PA3983 – Magnesium and cobalt efflux protein CorC, Pseudomonas aeruginosa

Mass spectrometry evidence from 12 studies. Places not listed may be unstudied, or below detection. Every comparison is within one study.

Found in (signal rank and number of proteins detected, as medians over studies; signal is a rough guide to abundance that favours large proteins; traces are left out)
- cultured cells (Pseudomonas aeruginosa with Pseudomonas phage phiKZ)  rank 740 of 3000 (2 studies, 680 to 790)
- cultured cells  rank 960 of 2800 (9 studies, middle half 810 to 1200)
- cultured cells (Pseudomonas aeruginosa with Pseudomonas phage WCHPA-P1)  rank 1200 of 3400 (1 study)
- intracellular in epithelial cells (Pseudomonas aeruginosa with Homo sapiens)  rank 1900 of 4200 (1 study)

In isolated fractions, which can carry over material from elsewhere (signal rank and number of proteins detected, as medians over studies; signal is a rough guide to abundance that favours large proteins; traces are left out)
- cultured cells, soluble fraction  rank 550 of 2200 (1 study)

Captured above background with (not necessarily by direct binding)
- 50 µM D3 probe enrichment vs DMSO — streptavidin enrichments of D3 probe-labelled proteins from Pseudomonas aeruginosa PAO1 cells — 2.1-fold (n=4)
- 100 µM D3 probe enrichment vs DMSO — streptavidin enrichments of D3 probe-labelled proteins from Pseudomonas aeruginosa PAO1 cells — 2.1-fold (n=4)